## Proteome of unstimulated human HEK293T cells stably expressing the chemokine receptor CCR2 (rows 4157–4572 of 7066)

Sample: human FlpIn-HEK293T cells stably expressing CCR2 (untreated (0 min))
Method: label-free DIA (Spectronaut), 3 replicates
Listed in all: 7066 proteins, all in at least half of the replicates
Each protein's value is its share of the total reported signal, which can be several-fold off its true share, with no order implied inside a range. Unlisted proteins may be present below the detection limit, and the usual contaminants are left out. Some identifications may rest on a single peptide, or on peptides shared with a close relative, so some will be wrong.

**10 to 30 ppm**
symbol	accession	protein name
AAK1	Q2M2I8	AP2-associated protein kinase 1
ABCB1	P08183	ATP-dependent translocase ABCB1
ACTR6	Q9GZN1	Actin-related protein 6
AKAP17A	Q02040	A-kinase anchor protein 17A
ALG13	Q9NP73	UDP-N-acetylglucosamine transferase subunit ALG13
ALG6	Q9Y672	Dolichyl pyrophosphate Man9GlcNAc2 alpha-1,3-glucosyltransferase
ANAPC2	Q9UJX6	Anaphase-promoting complex subunit 2
APBB1	O00213	Amyloid beta precursor protein binding family B member 1
ARAP1	Q96P48	Arf-GAP with Rho-GAP domain, ANK repeat and PH domain-containing protein 1
ARFGEF2	Q9Y6D5	Brefeldin A-inhibited guanine nucleotide-exchange protein 2
ARFIP2	P53365	Arfaptin-2
ARHGEF12	Q9NZN5	Rho guanine nucleotide exchange factor 12
ARMC10	Q8N2F6	Armadillo repeat-containing protein 10
ASB6	Q9NWX5	Ankyrin repeat and SOCS box protein 6
ASCC1	Q8N9N2	Activating signal cointegrator 1 complex subunit 1
ATAD2	Q6PL18	ATPase family AAA domain-containing protein 2
ATG2B	Q96BY7	Autophagy-related protein 2 homolog B
B3GAT3	O94766	Galactosylgalactosylxylosylprotein 3-beta-glucuronosyltransferase 3
BCOR	Q6W2J9	BCL-6 corepressor
BCORL1	Q5H9F3	BCL-6 corepressor-like protein 1
BLOC1S4	Q9NUP1	Biogenesis of lysosome-related organelles complex 1 subunit 4
BPHL	Q86WA6	Serine hydrolase BPHL
CBLL1	Q75N03	E3 ubiquitin-protein ligase Hakai
CBX8	Q9HC52	Chromobox protein homolog 8
CCDC117	Q8IWD4	Coiled-coil domain-containing protein 117
CD99L2	Q8TCZ2	CD99 antigen-like protein 2
CDC25C	P30307	M-phase inducer phosphatase 3
CDC42EP1	Q00587	Cdc42 effector protein 1
CDCA5	Q96FF9	Sororin
CHD2	O14647	Chromodomain-helicase-DNA-binding protein 2
CHEK1	O14757	Serine/threonine-protein kinase Chk1
CNNM3	Q8NE01	Metal transporter CNNM3
CNNM4	Q6P4Q7	Metal transporter CNNM4
COG1	Q8WTW3	Conserved oligomeric Golgi complex subunit 1
COG4	Q9H9E3	Conserved oligomeric Golgi complex subunit 4
COMMD5	Q9GZQ3	COMM domain-containing protein 5
CRCP	O75575	DNA-directed RNA polymerase III subunit RPC9
CREG1	O75629	Protein CREG1
CST3	P01034	Cystatin-C
CTTNBP2NL	Q9P2B4	CTTNBP2 N-terminal-like protein
CXADR	P78310	Coxsackievirus and adenovirus receptor
CXXC1	Q9P0U4	CXXC-type zinc finger protein 1
CYB5R4	Q7L1T6	Cytochrome b5 reductase 4
CYBA	P13498	Cytochrome b-245 light chain
DBR1	Q9UK59	Lariat debranching enzyme
DDA1	Q9BW61	DET1- and DDB1-associated protein 1
DDAH2	O95865	Putative hydrolase DDAH2
DDX10	Q13206	Probable ATP-dependent RNA helicase DDX10
DDX19B	Q9UMR2	ATP-dependent RNA helicase DDX19B
DDX28	Q9NUL7	Probable ATP-dependent RNA helicase DDX28
DFFB	O76075	DNA fragmentation factor subunit beta
DIAPH2	O60879	Protein diaphanous homolog 2
DIP2A	Q14689	Disco-interacting protein 2 homolog A
DIS3L2	Q8IYB7	DIS3-like exonuclease 2
DOLPP1	Q86YN1	Dolichyldiphosphatase 1
DONSON	Q9NYP3	Protein downstream neighbor of Son
DTD1	Q8TEA8	D-aminoacyl-tRNA deacylase 1
ECE1	P42892	Endothelin-converting enzyme 1
EHHADH	Q08426	Peroxisomal bifunctional enzyme
EP400	Q96L91	E1A-binding protein p400
EPHA2	P29317	Ephrin type-A receptor 2
EPHA4	P54764	Ephrin type-A receptor 4
EPHX2	P34913	Bifunctional epoxide hydrolase 2
FAM133B	Q5BKY9	Protein FAM133B
FCHO2	Q0JRZ9	F-BAR domain only protein 2
FHIP2A	Q5W0V3	FHF complex subunit HOOK interacting protein 2A
FHIT	P49789	Bis(5'-adenosyl)-triphosphatase
FMNL2	Q96PY5	Formin-like protein 2
FNTB	P49356	Protein farnesyltransferase subunit beta
GALNT7	Q86SF2	N-acetylgalactosaminyltransferase 7
GDE1	Q9NZC3	Glycerophosphodiester phosphodiesterase 1
GDPD1	Q8N9F7	Lysophospholipase D GDPD1
GFM2	Q969S9	Ribosome-releasing factor 2, mitochondrial
GIT2	Q14161	ARF GTPase-activating protein GIT2
GNAO1	P09471	Guanine nucleotide-binding protein G(o) subunit alpha
GNPAT	O15228	Dihydroxyacetone phosphate acyltransferase
GNPNAT1	Q96EK6	Glucosamine 6-phosphate N-acetyltransferase
GOSR2	O14653	Golgi SNAP receptor complex member 2
GPX4	P36969	Phospholipid hydroperoxide glutathione peroxidase GPX4
GRN	P28799	Progranulin
GRPEL2	Q8TAA5	GrpE protein homolog 2, mitochondrial
GXYLT1	Q4G148	Glucoside xylosyltransferase 1
HDHD2	Q9H0R4	Haloacid dehalogenase-like hydrolase domain-containing protein 2
HMGCL	P35914	Hydroxymethylglutaryl-CoA lyase, mitochondrial
IFT74	Q96LB3	Intraflagellar transport protein 74 homolog
IFT81	Q8WYA0	Intraflagellar transport protein 81 homolog
INTS4	Q96HW7	Integrator complex subunit 4
IPO13	O94829	Importin-13
ISCA2	Q86U28	Iron-sulfur cluster assembly 2 homolog, mitochondrial
ITCH	Q96J02	E3 ubiquitin-protein ligase Itchy homolog
KBTBD11	O94819	Kelch repeat and BTB domain-containing protein 11
KCTD9	Q7L273	BTB/POZ domain-containing protein KCTD9
KLHL15	Q96M94	Kelch-like protein 15
KYAT1	Q16773	Kynurenine--oxoglutarate transaminase 1
L2HGDH	Q9H9P8	L-2-hydroxyglutarate dehydrogenase, mitochondrial
LARS2	Q15031	Leucine--tRNA ligase, mitochondrial
LDOC1	O95751	Protein LDOC1
LIG4	P49917	DNA ligase 4
LIMD2	Q9BT23	LIM domain-containing protein 2
LONRF2	Q1L5Z9	LON peptidase N-terminal domain and RING finger protein 2
LRCH4	O75427	Leucine-rich repeat and calponin homology domain-containing protein 4
MADD	Q8WXG6	MAP kinase-activating death domain protein
MAP7D2	Q96T17	MAP7 domain-containing protein 2
MAPK13	O15264	Mitogen-activated protein kinase 13
MAPT	P10636	Microtubule-associated protein tau
MARK2	Q7KZI7	Serine/threonine-protein kinase MARK2
MASTL	Q96GX5	Serine/threonine-protein kinase greatwall
MCCC1	Q96RQ3	Methylcrotonoyl-CoA carboxylase subunit alpha, mitochondrial
MECR	Q9BV79	Enoyl-[acyl-carrier-protein] reductase, mitochondrial
MED20	Q9H944	Mediator of RNA polymerase II transcription subunit 20
MED23	Q9ULK4	Mediator of RNA polymerase II transcription subunit 23
MED30	Q96HR3	Mediator of RNA polymerase II transcription subunit 30
METTL2A	Q96IZ6	tRNA N(3)-cytidine methyltransferase METTL2A
MFAP3	P55082	Microfibril-associated glycoprotein 3
MFF	Q9GZY8	Mitochondrial fission factor
MRPL10	Q7Z7H8	Large ribosomal subunit protein uL10m
MRPL27	Q9P0M9	Large ribosomal subunit protein bL27m
MRPL35	Q9NZE8	Large ribosomal subunit protein bL35m
MRPL57	Q9BQC6	Large ribosomal subunit protein mL63
MTMR2	Q13614	Phosphatidylinositol-3,5-bisphosphate 3-phosphatase MTMR2
NAA16	Q6N069	N-alpha-acetyltransferase 16, NatA auxiliary subunit
NCBP2AS2	Q69YL0	Protein NCBP2AS2
NCOR1	O75376	Nuclear receptor corepressor 1
NDUFAF5	Q5TEU4	Arginine-hydroxylase NDUFAF5, mitochondrial
NEFL	P07196	Neurofilament light polypeptide
NEMP1	O14524	Nuclear envelope integral membrane protein 1
NF1	P21359	Neurofibromin
NF2	P35240	Merlin
NHEJ1	Q9H9Q4	Non-homologous end-joining factor 1
NOL12	Q9UGY1	Nucleolar protein 12
NR2C2AP	Q86WQ0	Nuclear receptor 2C2-associated protein
NSMCE1	Q8WV22	Non-structural maintenance of chromosomes element 1 homolog
NSMCE4A	Q9NXX6	Non-structural maintenance of chromosomes element 4 homolog A
NUB1	Q9Y5A7	NEDD8 ultimate buster 1
PACSIN1	Q9BY11	Protein kinase C and casein kinase substrate in neurons protein 1
PDZD11	Q5EBL8	PDZ domain-containing protein 11
PHF10	Q8WUB8	PHD finger protein 10
PKP2	Q99959	Plakophilin-2
PLCB3	Q01970	1-phosphatidylinositol 4,5-bisphosphate phosphodiesterase beta-3
PNKP	Q96T60	Bifunctional polynucleotide phosphatase/kinase
PNPLA2	Q96AD5	Patatin-like phospholipase domain-containing protein 2
POLR1E	Q9GZS1	DNA-directed RNA polymerase I subunit RPA49
POLR1F	Q3B726	DNA-directed RNA polymerase I subunit RPA43
POP7	O75817	Ribonuclease P protein subunit p20
PPP1R9A	Q9ULJ8	Neurabin-1
PRORP	O15091	Mitochondrial ribonuclease P catalytic subunit
PSMG3	Q9BT73	Proteasome assembly chaperone 3
PTPN23	Q9H3S7	Tyrosine-protein phosphatase non-receptor type 23
RAB11FIP5	Q9BXF6	Rab11 family-interacting protein 5
RABGAP1	Q9Y3P9	Rab GTPase-activating protein 1
RAI1	Q7Z5J4	Retinoic acid-induced protein 1
RALGAPB	Q86X10	Ral GTPase-activating protein subunit beta
RANBP10	Q6VN20	Ran-binding protein 10
RARS2	Q5T160	Probable arginine--tRNA ligase, mitochondrial
RBBP5	Q15291	Retinoblastoma-binding protein 5
RPIA	P49247	Ribose-5-phosphate isomerase
RPL36AL	Q969Q0	Ribosomal protein eL42-like
RRP36	Q96EU6	Ribosomal RNA processing protein 36 homolog
RTN1	Q16799	Reticulon-1
SASS6	Q6UVJ0	Spindle assembly abnormal protein 6 homolog
SCAMP4	Q969E2	Secretory carrier-associated membrane protein 4
SCML1	Q9UN30	Sex comb on midleg-like protein 1
SEPTIN3	Q9UH03	Neuronal-specific septin-3
SLC1A4	P43007	Neutral amino acid transporter A
SLC4A2	P04920	Anion exchange protein 2
SLC7A6OS	Q96CW6	Probable RNA polymerase II nuclear localization protein SLC7A6OS
SMARCAD1	Q9H4L7	SWI/SNF-related matrix-associated actin-dependent regulator of chromatin subfamily A containing DEAD/H box 1
SMC1B	Q8NDV3	Structural maintenance of chromosomes protein 1B
SNAPC4	Q5SXM2	snRNA-activating protein complex subunit 4
SPCS2	Q15005	Signal peptidase complex subunit 2
SPTY2D1	Q68D10	Protein SPT2 homolog
SRC	P12931	Proto-oncogene tyrosine-protein kinase Src
SRCAP	Q6ZRS2	Helicase SRCAP
SSX2IP	Q9Y2D8	Afadin- and alpha-actinin-binding protein
STAM2	O75886	Signal transducing adapter molecule 2
SUN2	Q9UH99	SUN domain-containing protein 2
SURF1	Q15526	Surfeit locus protein 1
SWAP70	Q9UH65	Switch-associated protein 70
TADA1	Q96BN2	Transcriptional adapter 1
TBC1D17	Q9HA65	TBC1 domain family member 17
TBC1D23	Q9NUY8	TBC1 domain family member 23
TDP2	O95551	Tyrosyl-DNA phosphodiesterase 2
THG1L	Q9NWX6	Probable tRNA(His) guanylyltransferase
THNSL1	Q8IYQ7	Threonine synthase-like 1
TMEM179B	Q7Z7N9	Transmembrane protein 179B
TMEM30A	Q9NV96	Cell cycle control protein 50A
TMEM41A	Q96HV5	Transmembrane protein 41A
TMF1	P82094	TATA element modulatory factor
TMSB4X	P62328	Thymosin beta-4
TPST1	O60507	Protein-tyrosine sulfotransferase 1
TRAF2	Q12933	TNF receptor-associated factor 2
TRAFD1	O14545	TRAF-type zinc finger domain-containing protein 1
TRIM37	O94972	E3 ubiquitin-protein ligase TRIM37
TRIP4	Q15650	Activating signal cointegrator 1
TRMT5	Q32P41	tRNA (guanine(37)-N(1))-methyltransferase
TRMU	O75648	Mitochondrial tRNA-specific 2-thiouridylase 1
TSR3	Q9UJK0	18S rRNA aminocarboxypropyltransferase
TSSC4	Q9Y5U2	U5 small nuclear ribonucleoprotein TSSC4
TTC38	Q5R3I4	Tetratricopeptide repeat protein 38
TWSG1	Q9GZX9	Twisted gastrulation protein homolog 1
TXNL4A	P83876	Thioredoxin-like protein 4A
USP28	Q96RU2	Ubiquitin carboxyl-terminal hydrolase 28
VPS39	Q96JC1	Vam6/Vps39-like protein
WDR83	Q9BRX9	WD repeat domain-containing protein 83
XRN1	Q8IZH2	5'-3' exoribonuclease 1
YAE1	Q9NRH1	Protein YAE1 homolog
YAP1	P46937	Transcriptional coactivator YAP1
YIPF5	Q969M3	Protein YIPF5
YJU2	Q9BW85	Splicing factor YJU2
ZMAT2	Q96NC0	Zinc finger matrin-type protein 2
ZNF384	Q8TF68	Zinc finger protein 384
ZNF451	Q9Y4E5	E3 SUMO-protein ligase ZNF451
ZNF579	Q8NAF0	Zinc finger protein 579

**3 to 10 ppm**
gene name	protein id	description
ABHD11	Q8NFV4	sn-1-specific diacylglycerol lipase ABHD11
ABLIM1	O14639	Actin-binding LIM protein 1
ACAP2	Q15057	Arf-GAP with coiled-coil, ANK repeat and PH domain-containing protein 2
AGA	P20933	N(4)-(beta-N-acetylglucosaminyl)-L-asparaginase
AGPAT1	Q99943	1-acyl-sn-glycerol-3-phosphate acyltransferase alpha
AGPAT2	O15120	1-acyl-sn-glycerol-3-phosphate acyltransferase beta
AKT3	Q9Y243	RAC-gamma serine/threonine-protein kinase
AKTIP	Q9H8T0	AKT-interacting protein
ANAPC15	P60006	Anaphase-promoting complex subunit 15
ANAPC5	Q9UJX4	Anaphase-promoting complex subunit 5
APPL2	Q8NEU8	DCC-interacting protein 13-beta
ARFGAP3	Q9NP61	ADP-ribosylation factor GTPase-activating protein 3
ARFGEF1	Q9Y6D6	Brefeldin A-inhibited guanine nucleotide-exchange protein 1
ARHGAP26	Q9UNA1	Rho GTPase-activating protein 26
ARHGEF18	Q6ZSZ5	Rho guanine nucleotide exchange factor 18
ARL15	Q9NXU5	ADP-ribosylation factor-like protein 15
AURKA	O14965	Aurora kinase A
AVEN	Q9NQS1	Cell death regulator Aven
BAG4	O95429	BAG family molecular chaperone regulator 4
BCL7A	Q4VC05	B-cell CLL/lymphoma 7 protein family member A
BET1	O15155	BET1 homolog
BLOC1S6	Q9UL45	Biogenesis of lysosome-related organelles complex 1 subunit 6
BNIP2	Q12982	BCL2/adenovirus E1B 19 kDa protein-interacting protein 2
BRAP	Q7Z569	BRCA1-associated protein
BSDC1	Q9NW68	BSD domain-containing protein 1
BUB1	O43683	Mitotic checkpoint serine/threonine-protein kinase BUB1
CACUL1	Q86Y37	CDK2-associated and cullin domain-containing protein 1
CALCOCO1	Q9P1Z2	Calcium-binding and coiled-coil domain-containing protein 1
CALCOCO2	Q13137	Calcium-binding and coiled-coil domain-containing protein 2
CAVIN1	Q6NZI2	Caveolae-associated protein 1
CCNL1	Q9UK58	Cyclin-L1
CCNT1	O60563	Cyclin-T1
CHTF18	Q8WVB6	Chromosome transmission fidelity protein 18 homolog
CIC	Q96RK0	Protein capicua homolog
COQ5	Q5HYK3	2-methoxy-6-polyprenyl-1,4-benzoquinol methylase, mitochondrial
COQ7	Q99807	NADPH-dependent 3-demethoxyubiquinone 3-hydroxylase, mitochondrial
CSNK1D	P48730	Casein kinase I isoform delta
CTSL	P07711	Procathepsin L
CUX1	P39880	Homeobox protein cut-like 1
CXorf38	Q8TB03	Uncharacterized protein CXorf38
DCAF1	Q9Y4B6	DDB1- and CUL4-associated factor 1
DCTN5	Q9BTE1	Dynactin subunit 5
DTNB/DTNA	O60941	Dystrobrevin beta
DYNC2I2	Q96EX3	Cytoplasmic dynein 2 intermediate chain 2
EARS2	Q5JPH6	Nondiscriminating glutamyl-tRNA synthetase EARS2, mitochondrial
EDRF1	Q3B7T1	Erythroid differentiation-related factor 1
EEFSEC	P57772	Selenocysteine-specific elongation factor
ELF1	P32519	ETS-related transcription factor Elf-1
ENDOD1	O94919	Endonuclease domain-containing 1 protein
EPS8	Q12929	Epidermal growth factor receptor kinase substrate 8
EZH2	Q15910	Histone-lysine N-methyltransferase EZH2
FAM120B	Q96EK7	Constitutive coactivator of peroxisome proliferator-activated receptor gamma
FBXW11	Q9UKB1	F-box/WD repeat-containing protein 11
FYCO1	Q9BQS8	FYVE and coiled-coil domain-containing protein 1
GALT	P07902	Galactose-1-phosphate uridylyltransferase
GATA6	Q92908	Transcription factor GATA-6
GCC1	Q96CN9	GRIP and coiled-coil domain-containing protein 1
GET1	O00258	Guided entry of tail-anchored proteins factor 1
GFUS	Q13630	GDP-L-fucose synthase
GNAI1	P63096	Guanine nucleotide-binding protein G(i) subunit alpha-1
GOLPH3	Q9H4A6	Golgi phosphoprotein 3
GPATCH11	Q8N954	G patch domain-containing protein 11
GSE1	Q14687	Genetic suppressor element 1
GSN	P06396	Gelsolin
GTPBP10	A4D1E9	GTP-binding protein 10
HAUS8	Q9BT25	HAUS augmin-like complex subunit 8
HJURP	Q8NCD3	Holliday junction recognition protein
HLTF	Q14527	Helicase-like transcription factor
HOXA10	P31260	Homeobox protein Hox-A10
HSF1	Q00613	Heat shock factor protein 1
INPP4A	Q96PE3	Inositol polyphosphate-4-phosphatase type I A
INTS14	Q96SY0	Integrator complex subunit 14
KCTD5	Q9NXV2	BTB/POZ domain-containing protein KCTD5
KRAS	P01116	GTPase KRas
L1RE1	Q9UN81	LINE-1 retrotransposable element ORF1 protein
LONP2	Q86WA8	Lon protease homolog 2, peroxisomal
MANEAL	Q5VSG8	Glycoprotein endo-alpha-1,2-mannosidase-like protein
MAP3K7	O43318	Mitogen-activated protein kinase kinase kinase 7
METTL25	Q8N6Q8	Probable methyltransferase-like protein 25
METTL2B	Q6P1Q9	tRNA N(3)-cytidine methyltransferase METTL2B
MLF2	Q15773	Myeloid leukemia factor 2
MLH1	P40692	DNA mismatch repair protein Mlh1
MLYCD	O95822	Malonyl-CoA decarboxylase, mitochondrial
MON1B	Q7L1V2	Vacuolar fusion protein MON1 homolog B
MOSPD2	Q8NHP6	Motile sperm domain-containing protein 2
MRPL32	Q9BYC8	Large ribosomal subunit protein bL32m
MTARC2	Q969Z3	Mitochondrial amidoxime reducing component 2
MTG1	Q9BT17	Mitochondrial ribosome-associated GTPase 1
MTHFSD	Q2M296	Methenyltetrahydrofolate synthase domain-containing protein
MXRA7	P84157	Matrix-remodeling-associated protein 7
MYO5B	Q9ULV0	Unconventional myosin-Vb
NAA38	Q9BRA0	N-alpha-acetyltransferase 38, NatC auxiliary subunit
NBN	O60934	Nibrin
NCK2	O43639	Cytoplasmic protein NCK2
NDC1	Q9BTX1	Nucleoporin NDC1
NDRG2	Q9UN36	Protein NDRG2
NECAP1	Q8NC96	Adaptin ear-binding coat-associated protein 1
NEK5	Q6P3R8	Serine/threonine-protein kinase Nek5
NFS1	Q9Y697	Cysteine desulfurase
NISCH	Q9Y2I1	Nischarin
NR2C1	P13056	Nuclear receptor subfamily 2 group C member 1
NSD2	O96028	Histone-lysine N-methyltransferase NSD2
NSL1	Q96IY1	Kinetochore-associated protein NSL1 homolog
NSUN4	Q96CB9	5-cytosine rRNA methyltransferase NSUN4
NUDT4	Q9NZJ9	Diphosphoinositol polyphosphate phosphohydrolase 2
OSTM1	Q86WC4	Osteopetrosis-associated transmembrane protein 1
OXA1L	Q15070	Mitochondrial inner membrane protein OXA1L
PACSIN3	Q9UKS6	Protein kinase C and casein kinase substrate in neurons protein 3
PALM2AKAP2	Q9Y2D5	PALM2-AKAP2 fusion protein
PANK2	Q9BZ23	Pantothenate kinase 2, mitochondrial
PANK4	Q9NVE7	4'-phosphopantetheine phosphatase
PCCA	P05165	Propionyl-CoA carboxylase alpha chain, mitochondrial
PDE4DIP	Q5VU43	Myomegalin
PDPK1	O15530	3-phosphoinositide-dependent protein kinase 1
PDZD8	Q8NEN9	PDZ domain-containing protein 8
PHKA2	P46019	Phosphorylase b kinase regulatory subunit alpha, liver isoform
PIGT	Q969N2	GPI-anchor transamidase component PIGT
PLOD2	O00469	Procollagen-lysine,2-oxoglutarate 5-dioxygenase 2
PMAIP1	Q13794	Phorbol-12-myristate-13-acetate-induced protein 1
POLR2H	P52434	DNA-directed RNA polymerases I, II, and III subunit RPABC3
POLR3E	Q9NVU0	DNA-directed RNA polymerase III subunit RPC5
POM121C	A8CG34	Nuclear envelope pore membrane protein POM 121C
POP5	Q969H6	Ribonuclease P/MRP protein subunit POP5
PPFIBP1	Q86W92	Liprin-beta-1
PPIP5K2	O43314	Inositol hexakisphosphate and diphosphoinositol-pentakisphosphate kinase 2
PPP6R2	O75170	Serine/threonine-protein phosphatase 6 regulatory subunit 2
PRKAB1	Q9Y478	5'-AMP-activated protein kinase subunit beta-1
PRKG1	Q13976	cGMP-dependent protein kinase 1
PTPN2	P17706	Tyrosine-protein phosphatase non-receptor type 2
PTTG1	O95997	Securin
QPCTL	Q9NXS2	Glutaminyl-peptide cyclotransferase-like protein
RAB23	Q9ULC3	Ras-related protein Rab-23
RAB2B	Q8WUD1	Ras-related protein Rab-2B
RAD54L2	Q9Y4B4	Helicase ARIP4
RAPH1	Q70E73	Ras-associated and pleckstrin homology domains-containing protein 1
RASA1	P20936	Ras GTPase-activating protein 1
RAVER2	Q9HCJ3	Ribonucleoprotein PTB-binding 2
RBPJ	Q06330	Recombining binding protein suppressor of hairless
RPP40	O75818	Ribonuclease P protein subunit p40
RPS6KA1	Q15418	Ribosomal protein S6 kinase alpha-1
RRAGC	Q9HB90	Ras-related GTP-binding protein C
RRM2B	Q7LG56	Ribonucleoside-diphosphate reductase subunit M2 B
RTKN	Q9BST9	Rhotekin
SAMD1	Q6SPF0	Sterile alpha motif domain-containing protein 1
SCFD2	Q8WU76	Sec1 family domain-containing protein 2
SDF2	Q99470	Stromal cell-derived factor 2
SEPHS2	Q99611	Selenide, water dikinase 2
SH2B1	Q9NRF2	SH2B adapter protein 1
SH3KBP1	Q96B97	SH3 domain-containing kinase-binding protein 1
SHC1	P29353	SHC-transforming protein 1
SLC29A1	Q99808	Equilibrative nucleoside transporter 1
SMG7	Q92540	Nonsense-mediated mRNA decay factor SMG7
SNAP91	O60641	Clathrin coat assembly protein AP180
SNUPN	O95149	Snurportin-1
STX5	Q13190	Syntaxin-5
STX6	O43752	Syntaxin-6
SUDS3	Q9H7L9	Sin3 histone deacetylase corepressor complex component SDS3
SUPT20H	Q8NEM7	Transcription factor SPT20 homolog
SYNRG	Q9UMZ2	Synergin gamma
TAF6L	Q9Y6J9	TAF6-like RNA polymerase II p300/CBP-associated factor-associated factor 65 kDa subunit 6L
TCP11L1	Q9NUJ3	T-complex protein 11-like protein 1
TFB1M	Q8WVM0	Dimethyladenosine transferase 1, mitochondrial
THADA	Q6YHU6	tRNA (32-2'-O)-methyltransferase regulator THADA
TMEM115	Q12893	Transmembrane protein 115
TMEM160	Q9NX00	Transmembrane protein 160
TMEM167A	Q8TBQ9	Protein kish-A
TNIK	Q9UKE5	TRAF2 and NCK-interacting protein kinase
TRIM24	O15164	Transcription intermediary factor 1-alpha
TRIO	O75962	Triple functional domain protein
TRPC4AP	Q8TEL6	Short transient receptor potential channel 4-associated protein
TSC22D1	Q15714	TSC22 domain family protein 1
TSEN54	Q7Z6J9	tRNA-splicing endonuclease subunit Sen54
TTC28	Q96AY4	Tetratricopeptide repeat protein 28
TTC3	P53804	E3 ubiquitin-protein ligase TTC3
TTC33	Q6PID6	Tetratricopeptide repeat protein 33
TYSND1	Q2T9J0	Peroxisomal leader peptide-processing protease
UBN2	Q6ZU65	Ubinuclein-2
URGCP	Q8TCY9	Up-regulator of cell proliferation
USE1	Q9NZ43	Vesicle transport protein USE1
VARS2	Q5ST30	Valine--tRNA ligase, mitochondrial
VHL	P40337	von Hippel-Lindau disease tumor suppressor
VPS13C	Q709C8	Intermembrane lipid transfer protein VPS13C
VTI1A	Q96AJ9	Vesicle transport through interaction with t-SNAREs homolog 1A
WDR4	P57081	tRNA (guanine-N(7)-)-methyltransferase non-catalytic subunit WDR4
WDR41	Q9HAD4	WD repeat-containing protein 41
WDR48	Q8TAF3	WD repeat-containing protein 48
WDR55	Q9H6Y2	WD repeat-containing protein 55
WDR82	Q6UXN9	WD repeat-containing protein 82
WDSUB1	Q8N9V3	WD repeat, SAM and U-box domain-containing protein 1
WFS1	O76024	Wolframin
WRN	Q14191	Bifunctional 3'-5' exonuclease/ATP-dependent helicase WRN
XRCC4	Q13426	DNA repair protein XRCC4
YIPF4	Q9BSR8	Protein YIPF4
ZBTB10	Q96DT7	Zinc finger and BTB domain-containing protein 10
ZC3H13	Q5T200	Zinc finger CCCH domain-containing protein 13
ZC3H8	Q8N5P1	Zinc finger CCCH domain-containing protein 8
ZER1	Q7Z7L7	Protein zer-1 homolog
ZFC3H1	O60293	Zinc finger C3H1 domain-containing protein
ZMYM4	Q5VZL5	Zinc finger MYM-type protein 4
ZNF444	Q8N0Y2	Zinc finger protein 444
ZNF830	Q96NB3	Zinc finger protein 830
ZYG11B	Q9C0D3	Protein zyg-11 homolog B
ZZEF1	O43149	Zinc finger ZZ-type and EF-hand domain-containing protein 1